== EIF3B-2 – Eukaryotic translation initiation factor 3 subunit B, Arabidopsis thaliana [Q8GUM1] ==

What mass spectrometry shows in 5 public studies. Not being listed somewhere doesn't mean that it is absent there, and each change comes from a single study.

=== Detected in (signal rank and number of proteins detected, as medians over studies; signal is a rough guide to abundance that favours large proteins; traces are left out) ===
- mature pollen | no. 1900 of 3700 (1 study)
- seed | no. 4100 of 7800 (1 study)
- seedling | no. 4500 of 6800 (1 study)
- whole plant | no. 6300 of 10000 (1 study)

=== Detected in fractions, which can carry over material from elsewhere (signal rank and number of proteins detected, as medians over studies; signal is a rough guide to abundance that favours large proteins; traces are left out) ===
- cell suspension culture, soluble fraction | no. 560 of 6000 (1 study)